**Secreted proteins of human PANC-1 pancreatic cancer cells [1-408 of 1225]**

PANC-1 is a pancreatic ductal adenocarcinoma cell line. The cells were washed and conditioned in serum-free medium for 24 hours. The medium was then filtered, concentrated and analysed by mass spectrometry to profile the proteins the cells release.

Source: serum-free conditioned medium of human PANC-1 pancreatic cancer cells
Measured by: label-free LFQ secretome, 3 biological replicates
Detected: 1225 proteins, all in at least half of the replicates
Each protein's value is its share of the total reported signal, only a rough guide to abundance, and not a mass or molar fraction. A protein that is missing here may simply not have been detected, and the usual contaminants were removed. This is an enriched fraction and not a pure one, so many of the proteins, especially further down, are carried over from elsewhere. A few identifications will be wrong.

1. APP [P05067] — 4.3%, usual location: cell membrane and membrane
2. CLU [P10909] — 4%, usual location: secreted and cytoplasm
3. SERPINE1 [P05121] — 3.7%, usual location: secreted
4. CTSD [P07339] — 3.4%, usual location: lysosome and melanosome
5. COL5A2 [P05997] — 3.1%, usual location: secreted and extracellular space
6. QSOX1 [O00391] — 2.9%, usual location: Golgi and secreted
7. DAG1 [Q14118] — 2.4%, usual location: secreted and extracellular space
8. COL6A1 [P12109] — 2.3%, usual location: secreted and extracellular space
9. CD109 [Q6YHK3] — 2.3%, usual location: cell membrane
10. NUCB1 [Q02818] — 1.7%, usual location: Golgi and cytoplasm
11. CLSTN1 [O94985] — 1.4%, usual location: postsynaptic cell membrane and endoplasmic reticulum
12. PLOD1 [Q02809] — 1.3%, usual location: rough endoplasmic reticulum membrane
13. HEXB [P07686] — 1.3%, usual location: lysosome and cytoplasmic vesicle
14. CD44 [P16070] — 1.2%, usual location: cell membrane and cell projection
15. ANPEP [P15144] — 1.2%, usual location: cell membrane
16. APLP2 [Q06481] — 1.1%, usual location: cell membrane and nucleus
17. CTSB [P07858] — 1.1%, usual location: lysosome and melanosome
18. SEMA4B [Q9NPR2] — 1.1%, usual location: membrane
19. GGH [Q92820] — 0.98%, usual location: secreted and extracellular space
20. TPP1 [O14773] — 0.97%, usual location: lysosome and melanosome
21. TGOLN2 [O43493] — 0.9%, usual location: cell membrane and Golgi
22. FAM3C [Q92520] — 0.82%, usual location: secreted and cytoplasmic vesicle
23. GNS [P15586] — 0.77%, usual location: lysosome
24. MMP2 [P08253] — 0.74%, usual location: secreted and extracellular space
25. AGRN [A0A494C0G5] — 0.74%
26. PTPRK [Q5TG12] — 0.71%
27. ACTG1 [P63261] — 0.69%, usual location: cytoplasm and cytoskeleton
28. AXL [P30530] — 0.69%, usual location: cell membrane
29. GSN [P06396] — 0.66%, usual location: cytoplasm and cytoskeleton
30. COL1A1 [P02452] — 0.65%, usual location: secreted and extracellular space
31. PROCR [Q9UNN8] — 0.64%, usual location: membrane
32. VIM [P08670] — 0.64%, usual location: cytoplasm and cytoskeleton
33. ACTN4 [O43707] — 0.62%, usual location: nucleus and cytoplasm
34. LAMA5 [O15230] — 0.62%, usual location: secreted and extracellular space
35. HEXA [P06865] — 0.57%, usual location: lysosome
36. NID1 [P14543] — 0.57%, usual location: secreted and extracellular space
37. LDLR [P01130] — 0.56%, usual location: cell membrane and membrane
38. LMNA [P02545] — 0.56%, usual location: nucleus and nucleoplasm
39. PRCP [P42785] — 0.55%, usual location: lysosome
40. EEF1A1/EEF1A1P5 [P68104] — 0.52%, usual location: cytoplasm and nucleus
41. LGMN [Q99538] — 0.49%, usual location: lysosome
42. COL18A1 [P39060] — 0.49%, usual location: secreted and extracellular space
43. VGF [O15240] — 0.47%, usual location: secreted and cytoplasmic vesicle
44. CTBS [Q01459] — 0.45%, usual location: lysosome
45. GALNT2 [Q10471] — 0.44%, usual location: Golgi and secreted
46. PSAP [P07602] — 0.42%, usual location: lysosome and secreted
47. LAMC1 [P11047] — 0.39%, usual location: secreted and extracellular space
48. SEMA3C [Q99985] — 0.39%, usual location: secreted
49. PDIA3 [P30101] — 0.38%, usual location: endoplasmic reticulum and melanosome
50. QPCT [Q16769] — 0.37%, usual location: secreted
51. GALNT7 [Q86SF2] — 0.37%, usual location: Golgi
52. TGFB2 [P61812] — 0.36%, usual location: secreted and extracellular space
53. IGFBP7 [Q16270] — 0.35%, usual location: secreted
54. HSPA8 [P11142] — 0.34%, usual location: cytoplasm and melanosome
55. CTSL [P07711] — 0.34%, usual location: lysosome and apical cell membrane
56. MAN2A1 [Q16706] — 0.34%, usual location: Golgi
57. PRDX1 [Q06830] — 0.34%, usual location: cytoplasm and melanosome
58. CTSA [P10619] — 0.33%, usual location: lysosome
59. B4GAT1 [O43505] — 0.33%, usual location: Golgi
60. LOXL2 [Q9Y4K0] — 0.33%, usual location: secreted and extracellular space
61. GLA [P06280] — 0.33%, usual location: lysosome
62. DKK3 [Q9UBP4] — 0.32%, usual location: secreted
63. PVR [P15151] — 0.32%, usual location: cell membrane and secreted
64. LAMC2 [Q13753] — 0.31%, usual location: secreted and extracellular space
65. VASN [Q6EMK4] — 0.31%, usual location: membrane and secreted
66. PTPRF [P10586] — 0.3%, usual location: membrane
67. GALNS [P34059] — 0.3%, usual location: lysosome
68. ADGRG6 [Q86SQ4] — 0.3%, usual location: cell membrane
69. ENO1 [P06733] — 0.29%, usual location: cytoplasm and cell membrane
70. HSPA5 [P11021] — 0.29%, usual location: endoplasmic reticulum and melanosome
71. PROS1 [P07225] — 0.28%, usual location: secreted
72. CACHD1 [Q5VU97] — 0.28%, usual location: membrane
73. CANT1 [Q8WVQ1] — 0.27%, usual location: endoplasmic reticulum and Golgi
74. ROBO1 [Q9Y6N7] — 0.27%, usual location: cell membrane and cell projection
75. GOLM1 [Q8NBJ4] — 0.27%, usual location: Golgi
76. MRC2 [Q9UBG0] — 0.26%, usual location: membrane
77. MSN [P26038] — 0.26%, usual location: cell membrane and cytoplasm
78. COL7A1 [Q02388] — 0.26%, usual location: secreted and extracellular space
79. DSG2 [Q14126] — 0.25%, usual location: cell membrane and cell junction
80. CTSC [P53634] — 0.25%, usual location: lysosome
81. PAM [P19021] — 0.24%, usual location: cytoplasmic vesicle and secretory vesicle membrane
82. VWA1 [Q6PCB0] — 0.24%, usual location: secreted and extracellular space
83. FSTL1 [Q12841] — 0.24%, usual location: secreted
84. NRP1 [O14786] — 0.24%, usual location: secreted and mitochondrion
85. THBS1 [P07996] — 0.24%, usual location: secreted and cell surface
86. SDF4 [Q9BRK5] — 0.23%, usual location: Golgi and cytoplasm
87. SPOCK1 [Q08629] — 0.23%, usual location: secreted and extracellular space
88. TGFB1 [P01137] — 0.23%, usual location: secreted and extracellular space
89. LMAN2 [Q12907] — 0.22%, usual location: endoplasmic reticulum and Golgi
90. SLC3A2 [P08195] — 0.22%, usual location: apical cell membrane and cell membrane
91. NPM1 [P06748] — 0.22%, usual location: nucleus and nucleolus
92. ALDOA [P04075] — 0.21%, usual location: cytoplasm and myofibril
93. BTD [P43251] — 0.21%, usual location: secreted and extracellular space
94. HLA-A [P04439] — 0.21%, usual location: cell membrane and endoplasmic reticulum
95. PFN1 [P07737] — 0.21%, usual location: cytoplasm and cytoskeleton
96. MANBA [O00462] — 0.21%, usual location: lysosome
97. MAN2B2 [Q9Y2E5] — 0.2%, usual location: secreted
98. PTX3 [P26022] — 0.2%, usual location: secreted
99. FLNB [O75369] — 0.2%, usual location: cytoplasm and cell cortex
100. FLRT2 [O43155] — 0.2%, usual location: cell membrane and endoplasmic reticulum
101. AK2 [P54819] — 0.2%, usual location: mitochondrion
102. ANGPTL4 [Q9BY76] — 0.2%, usual location: secreted and extracellular space
103. STC2 [O76061] — 0.2%, usual location: secreted
104. PLAU [P00749] — 0.2%, usual location: secreted
105. IGFBP6 [P24592] — 0.2%, usual location: secreted
106. PKM [P14618] — 0.19%, usual location: cytoplasm and nucleus
107. TIMP1 [P01033] — 0.19%, usual location: secreted
108. TFRC [P02786] — 0.19%, usual location: cell membrane and melanosome
109. IDS [P22304] — 0.19%, usual location: lysosome
110. FUCA1 [P04066] — 0.19%, usual location: lysosome
111. NCL [P19338] — 0.19%, usual location: nucleus and nucleolus
112. MXRA8 [Q9BRK3] — 0.19%, usual location: cell membrane and cell junction
113. CLN5 [O75503] — 0.19%, usual location: lysosome and membrane
114. PTK7 [Q13308] — 0.19%, usual location: membrane and cell junction
115. SERPINI1 [Q99574] — 0.18%, usual location: secreted and cytoplasmic vesicle
116. HSPG2 [P98160] — 0.18%, usual location: secreted and extracellular space
117. NOMO1/NOMO3/NOMO2 [Q15155] — 0.18%, usual location: endoplasmic reticulum
118. MAN2B1 [O00754] — 0.18%, usual location: lysosome
119. OLFML2A [Q68BL7] — 0.18%, usual location: secreted
120. PPT1 [P50897] — 0.18%, usual location: lysosome and secreted
121. HYOU1 [Q9Y4L1] — 0.18%, usual location: endoplasmic reticulum
122. LAMB1 [P07942] — 0.18%, usual location: secreted and extracellular space
123. TGFBI [Q15582] — 0.17%, usual location: secreted and extracellular space
124. NAGA [P17050] — 0.17%, usual location: lysosome
125. PLOD2 [E7ETU9] — 0.17%
126. ATRN [O75882] — 0.17%, usual location: cell membrane and secreted
127. LSR [Q86X29] — 0.17%, usual location: cell membrane and cell junction
128. DNAJB11 [Q9UBS4] — 0.17%, usual location: endoplasmic reticulum
129. PPIA [P62937] — 0.17%, usual location: cytoplasm and secreted
130. EFEMP1 [Q12805] — 0.16%, usual location: secreted and extracellular space
131. SERPINA3 [P01011] — 0.16%, usual location: secreted
132. SDC4 [P31431] — 0.16%, usual location: membrane and secreted
133. TMEM132A [Q24JP5] — 0.16%, usual location: Golgi and endoplasmic reticulum
134. CTSV [O60911] — 0.16%, usual location: lysosome
135. MET [P08581] — 0.15%, usual location: membrane and secreted
136. CD70 [P32970] — 0.15%, usual location: cell membrane
137. C3 [P01024] — 0.15%, usual location: secreted and cell surface
138. PLBD2 [Q8NHP8] — 0.14%, usual location: lysosome
139. APLP1 [P51693] — 0.14%, usual location: cell membrane and cytoplasm
140. ICAM1 [P05362] — 0.14%, usual location: membrane
141. IGF2R [P11717] — 0.14%, usual location: Golgi and endosome membrane
142. HSPA13 [P48723] — 0.14%, usual location: microsome and endoplasmic reticulum
143. PLOD3 [O60568] — 0.14%, usual location: rough endoplasmic reticulum and endoplasmic reticulum
144. MCAM [P43121] — 0.14%, usual location: membrane
145. FUCA2 [Q9BTY2] — 0.14%, usual location: secreted
146. SORL1 [Q92673] — 0.14%, usual location: Golgi and endosome membrane
147. HMGB1 [P09429] — 0.14%, usual location: nucleus and chromosome
148. DNASE2 [O00115] — 0.13%, usual location: lysosome
149. PRKCSH [P14314] — 0.13%, usual location: endoplasmic reticulum
150. ANXA2/ANXA2P2 [P07355] — 0.13%, usual location: secreted and extracellular space
151. MANEA [Q5SRI9] — 0.13%, usual location: Golgi
152. NAGLU [P54802] — 0.13%, usual location: lysosome
153. ECE1 [P42892] — 0.13%, usual location: cell membrane
154. CHST14 [Q8NCH0] — 0.13%, usual location: Golgi
155. HSP90AB1 [P08238] — 0.13%, usual location: cytoplasm and melanosome
156. XYLT2 [Q9H1B5] — 0.13%, usual location: Golgi and secreted
157. MICA [Q29983] — 0.12%, usual location: cell membrane and cytoplasm
158. GALNT10 [Q86SR1] — 0.12%, usual location: Golgi
159. GLB1 [P16278] — 0.12%, usual location: lysosome and cytoplasm
160. IGFBP2 [P18065] — 0.12%, usual location: secreted
161. GAA [P10253] — 0.12%, usual location: lysosome
162. B2M [P61769] — 0.12%, usual location: secreted and cell surface
163. SEMA7A [O75326] — 0.12%, usual location: cell membrane
164. FLNA [P21333] — 0.12%, usual location: cytoplasm and cell cortex
165. ULBP2 [Q9BZM5] — 0.12%, usual location: cell membrane and endoplasmic reticulum
166. NME2 [P22392] — 0.11%, usual location: cytoplasm and cell projection
167. ALCAM [Q13740] — 0.11%, usual location: cell membrane and cell projection
168. QSOX2 [Q6ZRP7] — 0.11%, usual location: membrane and secreted
169. MGAT1 [P26572] — 0.11%, usual location: Golgi and cytoplasm
170. COL5A1 [P20908] — 0.11%, usual location: secreted and extracellular space
171. LAMB2 [P55268] — 0.11%, usual location: secreted and extracellular space
172. GCNT2 [Q8N0V5] — 0.11%, usual location: Golgi
173. TPM3 [A0A087WWU8] — 0.11%
174. IFNL1 [Q8IU54] — 0.11%, usual location: secreted
175. FBLN1 [B1AHL2] — 0.11%
176. GDF15 [Q99988] — 0.11%, usual location: secreted
177. ITGB1 [P05556] — 0.11%, usual location: cell membrane and cell projection
178. TMSB10 [P63313] — 0.11%, usual location: cytoplasm and cytoskeleton
179. BSG [P35613] — 0.1%, usual location: melanosome and cell membrane
180. MFGE8 [Q08431] — 0.1%, usual location: membrane and secreted
181. DDR1 [Q08345] — 0.1%, usual location: cell membrane and secreted
182. PLA2G15 [Q8NCC3] — 0.099%, usual location: lysosome and secreted
183. YWHAE [P62258] — 0.098%, usual location: nucleus and cytoplasm
184. CUTA [O60888] — 0.096%
185. B3GNT7 [Q8NFL0] — 0.096%, usual location: Golgi
186. CTSZ [Q9UBR2] — 0.095%, usual location: lysosome
187. MINPP1 [Q9UNW1] — 0.094%, usual location: endoplasmic reticulum and secreted
188. GBA1 [P04062] — 0.094%, usual location: lysosome
189. L1CAM [P32004] — 0.093%, usual location: cell membrane and cell projection
190. PTPRJ [Q12913] — 0.093%, usual location: cell membrane and cell projection
191. SERPINE2 [P07093] — 0.091%, usual location: secreted and extracellular space
192. KRT8 [P05787] — 0.091%, usual location: cytoplasm and nucleus
193. AMIGO2 [Q86SJ2] — 0.089%, usual location: cell membrane and nucleus
194. TKT [P29401] — 0.088%
195. GPC1 [P35052] — 0.087%, usual location: cell membrane and endosome
196. LNPEP [Q9UIQ6] — 0.087%, usual location: cell membrane and secreted
197. SIAE [Q9HAT2] — 0.086%, usual location: lysosome and cytoplasm
198. OSMR [Q99650] — 0.086%, usual location: membrane
199. STIP1 [P31948] — 0.086%, usual location: cytoplasm and nucleus
200. DSP [P15924] — 0.084%, usual location: cell junction and desmosome
201. TUBA1B/TUBA4A [P68363] — 0.084%, usual location: cytoplasm and cytoskeleton
202. IGFBP4 [P22692] — 0.083%, usual location: secreted
203. EZR [P15311] — 0.083%, usual location: apical cell membrane and cell projection
204. B4GALT1 [P15291] — 0.083%, usual location: Golgi and cell membrane
205. ARSA [P15289] — 0.083%, usual location: endoplasmic reticulum and lysosome
206. SLC39A10 [Q9ULF5] — 0.082%, usual location: cell membrane and apical cell membrane
207. HLA-C [P10321] — 0.081%, usual location: cell membrane and endoplasmic reticulum
208. KRT18 [P05783] — 0.08%, usual location: nucleus and cytoplasm
209. TPI1 [P60174] — 0.079%, usual location: cytoplasm
210. FAT1 [Q14517] — 0.079%, usual location: cell membrane and nucleus
211. ACTN1 [P12814] — 0.079%, usual location: cytoplasm and cytoskeleton
212. LGALS3BP [Q08380] — 0.078%, usual location: secreted and extracellular space
213. ADM [P35318] — 0.077%, usual location: secreted
214. ASAH1 [Q13510] — 0.076%, usual location: lysosome and secreted
215. CPD [O75976] — 0.076%, usual location: cell membrane
216. EPHB2 [P29323] — 0.075%, usual location: cell membrane and cell projection
217. CFL1 [P23528] — 0.075%, usual location: nucleus and cytoplasm
218. CDCP1 [Q9H5V8] — 0.074%, usual location: cell membrane and secreted
219. LIPA [P38571] — 0.073%, usual location: lysosome
220. H2AC20/H2AC7/H2AC14/… [Q16777] — 0.073%, usual location: nucleus and chromosome
221. NEO1 [Q92859] — 0.073%, usual location: cell membrane
222. TNC [P24821] — 0.073%, usual location: secreted and extracellular space
223. HSP90AA1 [P07900] — 0.072%, usual location: nucleus and cytoplasm
224. TUBB [P07437] — 0.072%, usual location: cytoplasm and cytoskeleton
225. ST8SIA4 [Q92187] — 0.071%, usual location: Golgi and secreted
226. B3GNT2 [Q9NY97] — 0.07%, usual location: Golgi
227. TXNDC5 [Q8NBS9] — 0.07%, usual location: endoplasmic reticulum
228. RDX [P35241] — 0.069%, usual location: cell membrane and cytoplasm
229. CST3 [P01034] — 0.069%, usual location: secreted
230. HNRNPA2B1 [P22626] — 0.068%, usual location: nucleus and nucleoplasm
231. SEZ6L2 [Q6UXD5] — 0.068%, usual location: cell membrane and endoplasmic reticulum
232. PSMB4 [P28070] — 0.067%, usual location: cytoplasm and nucleus
233. LRP1 [Q07954] — 0.067%, usual location: cell membrane and membrane
234. MYH9 [P35579] — 0.067%, usual location: cytoplasm and cytoskeleton
235. ATP6AP1 [Q15904] — 0.066%, usual location: endoplasmic reticulum and cytoplasmic vesicle
236. CREG1 [O75629] — 0.066%, usual location: secreted
237. B4GALT5 [O43286] — 0.065%, usual location: Golgi
238. S100A6 [P06703] — 0.065%, usual location: nucleus and cytoplasm
239. OS9 [Q13438] — 0.064%, usual location: endoplasmic reticulum
240. NCR3LG1 [Q68D85] — 0.064%, usual location: cell membrane
241. SPINT2 [O43291] — 0.064%, usual location: cell membrane and cytoplasm
242. HMGA1 [P17096] — 0.063%, usual location: nucleus and chromosome
243. PPIB [P23284] — 0.063%, usual location: virion and endoplasmic reticulum
244. NEU1 [Q99519] — 0.062%, usual location: lysosome and cell membrane
245. SECTM1 [Q8WVN6] — 0.061%, usual location: cell membrane and secreted
246. CALU [O43852] — 0.061%, usual location: endoplasmic reticulum and Golgi
247. SCG2 [P13521] — 0.061%, usual location: secreted
248. NECTIN1 [Q15223] — 0.061%, usual location: cell membrane and cell junction
249. EXT2 [Q93063] — 0.06%, usual location: Golgi and endoplasmic reticulum
250. EEF2 [P13639] — 0.058%, usual location: cytoplasm and nucleus
251. CLIC1 [O00299] — 0.058%, usual location: nucleus and cytoplasm
252. ADAM10 [O14672] — 0.057%, usual location: cell membrane and Golgi
253. PGK1 [P00558] — 0.057%, usual location: cytoplasm and cytosol
254. PTPRS [Q13332] — 0.057%, usual location: cell membrane and cell projection
255. PLBD1 [Q6P4A8] — 0.055%, usual location: lysosome
256. KTN1 [Q86UP2] — 0.054%, usual location: endoplasmic reticulum
257. P3H1 [Q32P28] — 0.054%, usual location: endoplasmic reticulum and secreted
258. CDH2 [P19022] — 0.053%, usual location: cell membrane and sarcolemma
259. EPHA2 [P29317] — 0.053%, usual location: cell membrane and cell projection
260. PLXNB2 [O15031] — 0.053%, usual location: cell membrane
261. DPP7 [Q9UHL4] — 0.053%, usual location: lysosome and cytoplasmic vesicle
262. PLIN3 [O60664] — 0.052%, usual location: lipid droplet and endosome membrane
263. ADAM17 [P78536] — 0.051%, usual location: cell membrane
264. DCBLD1 [Q8N8Z6] — 0.051%, usual location: membrane
265. IFNL2 [Q8IZJ0] — 0.051%, usual location: secreted
266. CAP1 [Q01518] — 0.05%, usual location: cell membrane
267. ECH1 [Q13011] — 0.05%, usual location: mitochondrion and peroxisome
268. COL6A2 [P12110] — 0.05%, usual location: secreted and extracellular space
269. GNPTG [Q9UJJ9] — 0.049%, usual location: secreted and Golgi
270. TPR [P12270] — 0.049%, usual location: nucleus and nuclear pore complex
271. PPIC [P45877] — 0.049%, usual location: cytoplasm
272. SUSD5 [O60279] — 0.048%, usual location: membrane
273. ARSB [P15848] — 0.047%, usual location: lysosome and cell surface
274. GANAB [Q14697] — 0.046%, usual location: endoplasmic reticulum and Golgi
275. IMUP [Q9GZP8] — 0.046%, usual location: nucleus
276. JAG1 [P78504] — 0.046%, usual location: membrane and cell membrane
277. PLEC [Q15149] — 0.045%, usual location: cytoplasm and cytoskeleton
278. LIPH [Q8WWY8] — 0.045%, usual location: secreted and cell membrane
279. SMPDL3A [Q92484] — 0.045%, usual location: secreted
280. CSF1 [P09603] — 0.044%, usual location: cell membrane and secreted
281. BCHE [P06276] — 0.044%, usual location: secreted
282. ITGA5 [P08648] — 0.044%, usual location: cell membrane and cell junction
283. SEMA3E [O15041] — 0.044%, usual location: secreted
284. FUT11 [Q495W5] — 0.044%, usual location: endoplasmic reticulum
285. NT5E [P21589] — 0.044%, usual location: cell membrane
286. H2BC13/H2BC14/H2BC15/… [Q99880] — 0.043%, usual location: nucleus and chromosome
287. ITGA3 [P26006] — 0.043%, usual location: cell membrane and cell projection
288. CPE [P16870] — 0.043%, usual location: cytoplasmic vesicle and secretory vesicle
289. IL6ST [P40189] — 0.042%, usual location: cell membrane and secreted
290. PDIA4 [P13667] — 0.041%, usual location: endoplasmic reticulum and melanosome
291. PCOLCE2 [Q9UKZ9] — 0.041%, usual location: secreted
292. LAMP1 [P11279] — 0.041%, usual location: lysosome and endosome membrane
293. EFNA1 [P20827] — 0.041%, usual location: cell membrane and secreted
294. UBA1 [P22314] — 0.041%, usual location: cytoplasm and mitochondrion
295. ICOSLG [O75144] — 0.04%, usual location: cell membrane
296. DCBLD2 [Q96PD2] — 0.04%, usual location: membrane
297. SPTBN1 [Q01082] — 0.04%, usual location: cytoplasm and cytoskeleton
298. GALNT1 [Q10472] — 0.04%, usual location: Golgi and secreted
299. P4HB [P07237] — 0.04%, usual location: endoplasmic reticulum and melanosome
300. HNRNPC [P07910] — 0.04%, usual location: nucleus
301. GSTP1 [P09211] — 0.039%, usual location: cytoplasm and mitochondrion
302. NDST1 [P52848] — 0.039%, usual location: Golgi
303. FSCN1 [Q16658] — 0.039%, usual location: cytoplasm and cytosol
304. MGAT5 [Q09328] — 0.039%, usual location: Golgi and secreted
305. LRP11 [Q86VZ4] — 0.039%, usual location: membrane
306. SEMA4C [Q9C0C4] — 0.038%, usual location: postsynaptic density membrane and cytoplasmic vesicle
307. FAM20C [Q8IXL6] — 0.038%, usual location: Golgi and secreted
308. TLN1 [Q9Y490] — 0.038%, usual location: cell projection and ruffle membrane
309. H4C1 [P62805] — 0.038%, usual location: nucleus and chromosome
310. MXRA5 [Q9NR99] — 0.036%, usual location: secreted
311. DNAJC8 [O75937] — 0.036%, usual location: nucleus
312. STC1 [P52823] — 0.036%, usual location: secreted
313. FKBP4 [Q02790] — 0.036%, usual location: cytoplasm and cytosol
314. LDHA [P00338] — 0.036%, usual location: cytoplasm
315. PLXNA1 [Q9UIW2] — 0.036%, usual location: cell membrane
316. FGFR1 [P11362] — 0.036%, usual location: cell membrane and nucleus
317. SERPINF1 [P36955] — 0.035%, usual location: secreted and melanosome
318. B4GALNT1 [Q00973] — 0.035%, usual location: Golgi
319. CANX [P27824] — 0.035%, usual location: endoplasmic reticulum and mitochondrion
320. NEGR1 [Q7Z3B1] — 0.035%, usual location: cell membrane
321. EGFR [P00533] — 0.034%, usual location: cell membrane and endoplasmic reticulum
322. SLC38A10 [Q9HBR0] — 0.034%, usual location: membrane
323. PTPRM [P28827] — 0.034%, usual location: cell membrane
324. TFPI [P10646] — 0.034%, usual location: secreted and microsome membrane
325. XXYLT1 [Q8NBI6] — 0.034%, usual location: endoplasmic reticulum
326. NUCKS1 [Q9H1E3] — 0.033%, usual location: nucleus and chromosome
327. HMGB3 [O15347] — 0.033%, usual location: nucleus and chromosome
328. PRSS23 [O95084] — 0.032%, usual location: secreted
329. EXT1 [Q16394] — 0.032%, usual location: Golgi and endoplasmic reticulum
330. TXNRD1 [Q16881] — 0.032%, usual location: cytoplasm and nucleus
331. COL11A1 [P12107] — 0.032%, usual location: secreted and extracellular space
332. HMGB2 [P26583] — 0.032%, usual location: nucleus and chromosome
333. ZPR1 [O75312] — 0.031%, usual location: nucleus and nucleolus
334. ARHGDIA [P52565] — 0.031%, usual location: cytoplasm
335. NECTIN2 [Q92692] — 0.031%, usual location: cell membrane
336. PABPC1/PABPC3 [P11940] — 0.031%, usual location: cytoplasm and stress granule
337. YWHAG [P61981] — 0.031%, usual location: cytoplasm and cytosol
338. ANTXR1 [Q9H6X2] — 0.031%, usual location: cell membrane and cell projection
339. UBC [P0CG48] — 0.031%, usual location: cytoplasm and nucleus
340. RTN4R [Q9BZR6] — 0.031%, usual location: cell membrane and membrane raft
341. JUP [P14923] — 0.03%, usual location: cell junction and adherens junction
342. B3GAT3 [O94766] — 0.03%, usual location: Golgi
343. YWHAZ [P63104] — 0.03%, usual location: cytoplasm and melanosome
344. FGFRL1 [Q8N441] — 0.029%, usual location: membrane
345. HSPA1B/HSPA1A [P0DMV9] — 0.029%, usual location: cytoplasm and cytoskeleton
346. GOT2 [P00505] — 0.029%, usual location: mitochondrion and cell membrane
347. GALNT6 [Q8NCL4] — 0.029%, usual location: Golgi
348. RCC2 [Q9P258] — 0.028%, usual location: nucleus and nucleolus
349. SMPD1 [P17405] — 0.028%, usual location: lysosome and lipid droplet
350. MANEAL [Q5VSG8] — 0.027%, usual location: Golgi
351. SPTAN1 [Q13813] — 0.027%, usual location: cytoplasm and cytoskeleton
352. HNRNPAB [Q99729] — 0.027%, usual location: nucleus and cytoplasm
353. TRIM28 [Q13263] — 0.027%, usual location: nucleus
354. HSP90B1 [P14625] — 0.027%, usual location: endoplasmic reticulum and sarcoplasmic reticulum lumen
355. NFASC [D6RBU5] — 0.027%
356. TAGLN2 [P37802] — 0.026%
357. CHST11 [Q9NPF2] — 0.026%, usual location: Golgi
358. EPHB4 [P54760] — 0.026%, usual location: cell membrane
359. ACAD10 [Q6JQN1] — 0.026%
360. AGR2 [O95994] — 0.026%, usual location: secreted and endoplasmic reticulum
361. ITGA2 [E7EMF1] — 0.026%
362. PDGFRB [P09619] — 0.025%, usual location: cell membrane and cytoplasmic vesicle
363. GARS1 [P41250] — 0.025%, usual location: cytoplasm and cell projection
364. COL3A1 [P02461] — 0.025%, usual location: secreted and extracellular space
365. NTN4 [Q9HB63] — 0.025%, usual location: secreted and extracellular space
366. FKBP10 [Q96AY3] — 0.025%, usual location: endoplasmic reticulum
367. LGALS3 [P17931] — 0.025%, usual location: cytoplasm and nucleus
368. TPBG [Q13641] — 0.025%, usual location: cell membrane
369. FAP [Q12884] — 0.025%, usual location: cell surface and cell membrane
370. SUMF2 [Q8NBJ7] — 0.025%, usual location: endoplasmic reticulum
371. APOE [P02649] — 0.024%, usual location: secreted and extracellular space
372. FJX1 [Q86VR8] — 0.024%, usual location: secreted
373. LDHB [P07195] — 0.024%, usual location: cytoplasm and mitochondrion
374. GAPDH [P04406] — 0.024%, usual location: cytoplasm and cytosol
375. EFNB1 [P98172] — 0.024%, usual location: cell membrane and membrane raft
376. IDUA [P35475] — 0.024%, usual location: lysosome
377. CADM4 [Q8NFZ8] — 0.024%, usual location: membrane
378. H3C15/H3-4/H3-3A/… [Q71DI3] — 0.024%, usual location: nucleus and chromosome
379. FURIN [P09958] — 0.024%, usual location: Golgi and cell membrane
380. VCL [P18206] — 0.024%, usual location: cell membrane and cell junction
381. BTF3 [P20290] — 0.024%, usual location: cytoplasm and nucleus
382. CSPG4 [Q6UVK1] — 0.023%, usual location: cell membrane and apical cell membrane
383. PDCD6IP [Q8WUM4] — 0.023%, usual location: cytoplasm and cytosol
384. TOR1B [O14657] — 0.023%, usual location: endoplasmic reticulum and nucleus
385. FN1 [P02751] — 0.023%, usual location: secreted and extracellular space
386. TBCA [O75347] — 0.023%, usual location: cytoplasm and cytoskeleton
387. CPA4 [Q9UI42] — 0.023%, usual location: secreted
388. BPNT2 [Q9NX62] — 0.023%, usual location: Golgi
389. HTRA1 [Q92743] — 0.023%, usual location: cell membrane and secreted
390. IL1RAP [Q9NPH3] — 0.023%, usual location: cell membrane and secreted
391. ICAM5 [Q9UMF0] — 0.023%, usual location: membrane
392. ACP7 [Q6ZNF0] — 0.022%, usual location: secreted
393. IGFBPL1 [Q8WX77] — 0.022%, usual location: secreted
394. ERO1A [Q96HE7] — 0.022%, usual location: endoplasmic reticulum and Golgi
395. SLITRK6 [Q9H5Y7] — 0.022%, usual location: cell membrane
396. NUDC [Q9Y266] — 0.022%, usual location: cytoplasm and cytoskeleton
397. DSC2 [Q02487] — 0.022%, usual location: cell membrane and cell junction
398. PRNP [P04156] — 0.022%, usual location: cell membrane and Golgi
399. HNRNPK [P61978] — 0.022%, usual location: cytoplasm and nucleus
400. PSMB6 [P28072] — 0.022%, usual location: cytoplasm and nucleus
401. ITGAV [P06756] — 0.022%, usual location: cell membrane and cell junction
402. LMNB1 [P20700] — 0.021%, usual location: nucleus
403. GXYLT1 [Q4G148] — 0.021%, usual location: membrane
404. ENTPD6 [O75354] — 0.021%, usual location: Golgi and secreted
405. NAGPA [Q9UK23] — 0.021%, usual location: Golgi
406. NUCB2 [P80303] — 0.021%, usual location: Golgi and membrane
407. CCT8 [P50990] — 0.021%, usual location: cytoplasm and cytoskeleton
408. ACTA1/ACTC1/ACTG2/… [P68133] — 0.021%, usual location: cytoplasm and cytoskeleton

Values are each protein's share of the total signal in the medium, not absolute amounts. Shed ectodomains (APP, CD109, dystroglycan), clusterin, PAI-1 and lysosomal enzymes lead the list. Basement-membrane and collagen components such as laminins, nidogen and several collagens are also present. A few intracellular proteins, for example actin and lamin A/C, probably reflect some cell lysis.